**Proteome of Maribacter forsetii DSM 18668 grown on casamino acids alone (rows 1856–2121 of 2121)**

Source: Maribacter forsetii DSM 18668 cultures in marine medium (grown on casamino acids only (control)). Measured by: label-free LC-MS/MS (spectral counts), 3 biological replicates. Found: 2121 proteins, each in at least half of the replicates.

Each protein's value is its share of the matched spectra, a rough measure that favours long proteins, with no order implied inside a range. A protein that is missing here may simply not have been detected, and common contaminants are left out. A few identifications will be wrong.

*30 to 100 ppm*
  Albu_Bovine
  QQO97203.1
  WP_027065298.1 cold-shock protein
  WP_027067805.1 50S ribosomal protein L33
  WP_036150507.1 imelysin family protein
  WP_036150527.1 UDP-2,3-diacylglucosamine diphosphatase
  WP_036150600.1 3-oxoacyl-ACP synthase
  WP_036150605.1 FAD-dependent oxidoreductase
  WP_036150630.1 GH3 auxin-responsive promoter family protein
  WP_036150685.1 NAD-dependent succinate-semialdehyde dehydrogenase
  WP_036150688.1 DUF5706 domain-containing protein
  WP_036150784.1 outer membrane beta-barrel family protein
  WP_036150792.1 histidine kinase
  WP_036150901.1 M23 family metallopeptidase
  WP_036150956.1 hypothetical protein
  WP_036151139.1 endonuclease
  WP_036151162.1 methylated-DNA--[protein]-cysteine S-methyltransferase
  WP_036151171.1 helix-turn-helix domain-containing protein
  WP_036151235.1 dCMP deaminase family protein
  WP_036151289.1 nucleoside deaminase
  WP_036151312.1 VCBS repeat-containing protein
  WP_036151321.1 GntR family transcriptional regulator
  WP_036151367.1 OmpA family protein
  WP_036151371.1 DUF4249 domain-containing protein
  WP_036151386.1 MFS transporter
  WP_036151459.1 GNAT family N-acetyltransferase
  WP_036151492.1 hypothetical protein
  WP_036151496.1 TerB family tellurite resistance protein
  WP_036151499.1 NAD(P)/FAD-dependent oxidoreductase
  WP_036151593.1 DUF808 domain-containing protein
  WP_036151620.1 hypothetical protein
  WP_036151673.1 methyltransferase
  WP_036151736.1 cyclase family protein
  WP_036151757.1 metal-dependent hydrolase
  WP_036151817.1 porin family protein
  WP_036151875.1 ribosome assembly cofactor RimP
  WP_036151944.1 ABC transporter permease
  WP_036151955.1 mechanosensitive ion channel
  WP_036152358.1 hypothetical protein
  WP_036152420.1 carboxymuconolactone decarboxylase family protein
  WP_036152427.1 EthD family reductase
  WP_036152439.1 hypothetical protein
  WP_036152461.1 Npt1/Npt2 family nucleotide transporter
  WP_036152509.1 hypothetical protein
  WP_036152619.1 galactose mutarotase
  WP_036152675.1 RagB/SusD family nutrient uptake outer membrane protein
  WP_036152686.1 hybrid sensor histidine kinase/response regulator transcription factor
  WP_036152843.1 DUF1801 domain-containing protein
  WP_036152854.1 Dabb family protein
  WP_036153045.1 DUF4105 domain-containing protein
  WP_036153056.1 GyrI-like domain-containing protein
  WP_036153063.1 carboxymuconolactone decarboxylase family protein
  WP_036153066.1 twin-arginine translocase subunit TatC
  WP_036153073.1 serine hydrolase
  WP_036153129.1 hypothetical protein
  WP_036153155.1 cellulase family glycosylhydrolase
  WP_036153157.1 membrane protein
  WP_036153178.1 DUF4442 domain-containing protein
  WP_036153231.1 MCP four helix bundle domain-containing protein
  WP_036153250.1 Ig-like domain-containing protein
  WP_036153264.1 outer membrane beta-barrel protein
  WP_036153266.1 LptF/LptG family permease
  WP_036153275.1 hypothetical protein
  WP_036153309.1 DUF6452 family protein
  WP_036153338.1 cell division protein ZapA
  WP_036153387.1 cyclic pyranopterin monophosphate synthase MoaC
  WP_036153389.1 NTP transferase domain-containing protein
  WP_036153426.1 6,7-dimethyl-8-ribityllumazine synthase
  WP_036153434.1 endonuclease/exonuclease/phosphatase family protein
  WP_036153441.1 WbqC family protein
  WP_036153447.1 DUF5683 domain-containing protein
  WP_036153499.1 RidA family protein
  WP_036153571.1 RagB/SusD family nutrient uptake outer membrane protein
  WP_036153624.1 PaaI family thioesterase
  WP_036153649.1 SDR family oxidoreductase
  WP_036153680.1 arsenate reductase (glutaredoxin)
  WP_036153758.1 hypothetical protein
  WP_036153786.1 hypothetical protein
  WP_036153793.1 hypothetical protein
  WP_036153846.1 Na+/H+ antiporter NhaC
  WP_036153863.1 recombinase family protein
  WP_036153889.1 exodeoxyribonuclease VII large subunit
  WP_036153911.1 threonine ammonia-lyase
  WP_036153957.1 DoxX family protein
  WP_036153981.1 haloacid dehalogenase type II
  WP_036154034.1 LytTR family DNA-binding domain-containing protein
  WP_036154043.1 hypothetical protein
  WP_036154061.1 FecR family protein
  WP_036154077.1 YqgE/AlgH family protein
  WP_036154091.1 pirin family protein
  WP_036154137.1 TIGR02757 family protein
  WP_036154164.1 chaperone modulator CbpM
  WP_036154172.1 large-conductance mechanosensitive channel protein MscL
  WP_036154256.1 hypothetical protein
  WP_036154272.1 magnesium/cobalt transporter CorA
  WP_036154283.1 hotdog domain-containing protein
  WP_036154311.1 hypothetical protein
  WP_036154336.1 thiamine phosphate synthase
  WP_036154360.1 hydrogen peroxide-inducible genes activator
  WP_036154418.1 hypothetical protein
  WP_036154429.1 KTSC domain-containing protein
  WP_036154480.1 type 1 glutamine amidotransferase domain-containing protein
  WP_036154484.1 NAD-dependent succinate-semialdehyde dehydrogenase
  WP_036154496.1 zinc-binding alcohol dehydrogenase family protein
  WP_036154503.1 zinc-dependent alcohol dehydrogenase family protein
  WP_036154510.1 esterase-like activity of phytase family protein
  WP_036154530.1 patatin-like phospholipase family protein
  WP_036154581.1 SPOR domain-containing protein
  WP_036154594.1 transcriptional repressor
  WP_036154647.1 hypothetical protein
  WP_036154653.1 nucleoside hydrolase
  WP_036154685.1 heavy metal translocating P-type ATPase
  WP_036154687.1 DEAD/DEAH box helicase family protein
  WP_036154700.1 TolC family protein
  WP_036154715.1 hypothetical protein
  WP_036154769.1 hypothetical protein
  WP_036154772.1 rhomboid family intramembrane serine protease
  WP_036154774.1 lysophospholipid acyltransferase family protein
  WP_036154788.1 LexA family transcriptional regulator
  WP_036154812.1 RluA family pseudouridine synthase
  WP_036154848.1 hypothetical protein
  WP_036154897.1 5'-nucleotidase
  WP_036154909.1 fumarylacetoacetate hydrolase family protein
  WP_036154927.1 peptide chain release factor N(5)-glutamine methyltransferase
  WP_036154929.1 GNAT family N-acetyltransferase
  WP_036154942.1 low molecular weight phosphotyrosine protein phosphatase
  WP_036154970.1 RbsD/FucU family protein
  WP_036154984.1 DUF2147 domain-containing protein
  WP_036155006.1 DUF4337 domain-containing protein
  WP_036155014.1 VOC family protein
  WP_036155016.1 SRPBCC family protein
  WP_036155031.1 DUF4252 domain-containing protein
  WP_036155033.1 DUF4252 domain-containing protein
  WP_036155053.1 DNA recombination protein RmuC
  WP_036155056.1 hypothetical protein
  WP_036155069.1 long-chain fatty acid--CoA ligase
  WP_036155090.1 glycosyltransferase family 2 protein
  WP_036155098.1 RNA polymerase sigma factor
  WP_036155102.1 hypothetical protein
  WP_036155104.1 oxidoreductase
  WP_036155204.1 MMPL family transporter
  WP_036155218.1 2TM domain-containing protein
  WP_036155220.1 alpha/beta hydrolase
  WP_036155289.1 endonuclease/exonuclease/phosphatase family protein
  WP_036155308.1 GDP-mannose pyrophosphatase NudK
  WP_036155325.1 hypothetical protein
  WP_036155347.1 arylsulfatase
  WP_036155362.1 hypothetical protein
  WP_036155368.1 hypothetical protein
  WP_036155446.1 transcriptional regulator
  WP_036155451.1 LytTR family DNA-binding domain-containing protein
  WP_036155469.1 hypothetical protein
  WP_036155592.1 gluconate 5-dehydrogenase
  WP_036155678.1 sugar nucleotide-binding protein
  WP_036155753.1 collagen-like protein
  WP_036155766.1 hypothetical protein
  WP_036155880.1 CoA-binding protein
  WP_036155930.1 DUF3467 domain-containing protein
  WP_036155949.1 ribosome-associated translation inhibitor RaiA
  WP_036155978.1 phosphoribosylanthranilate isomerase
  WP_036155999.1 response regulator
  WP_036156018.1 acyl-CoA-binding protein
  WP_036156031.1 sigma-70 family RNA polymerase sigma factor
  WP_036156082.1 GNAT family N-acetyltransferase
  WP_036156121.1 FAD:protein FMN transferase
  WP_036156123.1 hypothetical protein
  WP_036156127.1 NADH:ubiquinone reductase (Na(+)-transporting) subunit E
  WP_036156129.1 NADH:ubiquinone reductase (Na(+)-transporting) subunit D
  WP_036156139.1 DUF3667 domain-containing protein
  WP_036156177.1 hypothetical protein
  WP_036156222.1 transglutaminase family protein
  WP_036156250.1 nucleotide pyrophosphohydrolase
  WP_036156269.1 serine hydrolase domain-containing protein
  WP_036156401.1 sodium:proton antiporter NhaD
  WP_036156463.1 GSCFA domain-containing protein
  WP_036156476.1 hypothetical protein
  WP_036156496.1 hypothetical protein
  WP_036156498.1 sulfatase
  WP_036156502.1 DUF4974 domain-containing protein
  WP_036156626.1 chondroitinase-B domain-containing protein
  WP_036156671.1 MarR family winged helix-turn-helix transcriptional regulator
  WP_036156684.1 response regulator
  WP_036156779.1 preprotein translocase subunit SecG
  WP_036156790.1 heavy metal translocating P-type ATPase
  WP_036156802.1 rod shape-determining protein RodA
  WP_036156830.1 hemolysin family protein
  WP_036156844.1 4Fe-4S dicluster domain-containing protein
  WP_036156846.1 hypothetical protein
  WP_036156847.1 glycosyltransferase family 2 protein
  WP_036156862.1 hypothetical protein
  WP_036156874.1 hypothetical protein
  WP_036156886.1 N-acetyl-gamma-glutamyl-phosphate reductase
  WP_036156888.1 pyrroline-5-carboxylate reductase
  WP_036156943.1 GyrI-like domain-containing protein
  WP_036156955.1 metallophosphoesterase family protein
  WP_036156981.1 NifU family protein
  WP_036157001.1 ABC transporter ATP-binding protein
  WP_036157035.1 hypothetical protein
  WP_036157041.1 SDR family oxidoreductase
  WP_036157081.1 tRNA pseudouridine(55) synthase TruB
  WP_036157090.1 HlyD family efflux transporter periplasmic adaptor subunit
  WP_036157096.1 DNA-3-methyladenine glycosylase I
  WP_036157098.1 hypothetical protein
  WP_036157131.1 4'-phosphopantetheinyl transferase family protein
  WP_036157156.1 hypothetical protein
  WP_036157160.1 gliding motility lipoprotein GldD
  WP_036157288.1 DNA repair protein RecO
  WP_036157295.1 DUF3298 and DUF4163 domain-containing protein
  WP_036157309.1 alpha/beta fold hydrolase
  WP_036157315.1 thioredoxin
  WP_036157368.1 hypothetical protein
  WP_036157421.1 SulP family inorganic anion transporter
  WP_036157438.1 efflux RND transporter permease subunit
  WP_036157465.1 IPExxxVDY family protein
  WP_036157597.1 TetR/AcrR family transcriptional regulator
  WP_036157723.1 hypothetical protein
  WP_036157756.1 hypothetical protein
  WP_036157884.1 P-II family nitrogen regulator
  WP_036157971.1 hypothetical protein
  WP_036158066.1 MBL fold metallo-hydrolase
  WP_036158075.1 hypothetical protein
  WP_036158426.1 nucleoside deaminase
  WP_036158485.1 MaoC family dehydratase
  WP_036158730.1 hypothetical protein
  WP_036158740.1 GAF domain-containing protein
  WP_036158770.1 glycosyltransferase family 39 protein
  WP_051941689.1 M56 family metallopeptidase
  WP_051941706.1 VCBS repeat-containing protein
  WP_051941711.1 alkaline phosphatase
  WP_051941744.1 carboxypeptidase-like regulatory domain-containing protein
  WP_051941757.1 hypothetical protein
  WP_051941760.1 hypothetical protein
  WP_051941783.1 hypothetical protein
  WP_051941785.1 TonB-dependent receptor
  WP_051941804.1 thiamine pyrophosphate-binding protein
  WP_051941823.1 hypothetical protein
  WP_051941858.1 ATP-binding protein
  WP_051941861.1 FG-GAP-like repeat-containing protein
  WP_051941862.1 Ig-like domain-containing protein
  WP_051941864.1 PAS domain S-box protein
  WP_051941867.1 hypothetical protein
  WP_051941874.1 aminodeoxychorismate synthase component I
  WP_051941888.1 carbon-nitrogen hydrolase family protein
  WP_051941902.1 alginate lyase family protein
  WP_051941936.1 helix-turn-helix domain-containing protein
  WP_084684659.1 tetratricopeptide repeat protein
  WP_084684665.1 TonB-dependent receptor plug domain-containing protein
  WP_084684667.1 Xaa-Pro peptidase family protein
  WP_084684693.1 arylsulfatase
  WP_084684703.1 DUF2911 domain-containing protein
  WP_084684760.1 FAD:protein FMN transferase
  WP_157486548.1 DUF3124 domain-containing protein
  WP_157486590.1 Calx-beta domain-containing protein
  WP_157486594.1 head GIN domain-containing protein
  WP_167333090.1 right-handed parallel beta-helix repeat-containing protein
  WP_167333130.1 SulP family inorganic anion transporter
  WP_209435182.1 SusD/RagB family nutrient-binding outer membrane lipoprotein
  WP_209435198.1 hypothetical protein
  WP_245232994.1 putative colanic acid biosynthesis acetyltransferase
  WP_245233001.1 polysaccharide deacetylase family protein
  WP_245233031.1 DUF4252 domain-containing protein
  WP_245233037.1 GNAT family N-acetyltransferase
  WP_245233041.1 ATP-binding protein
  WP_245233056.1 pyridoxal-phosphate dependent enzyme
  WP_245233062.1 N-acetylmuramoyl-L-alanine amidase
  WP_262493329.1 helix-turn-helix transcriptional regulator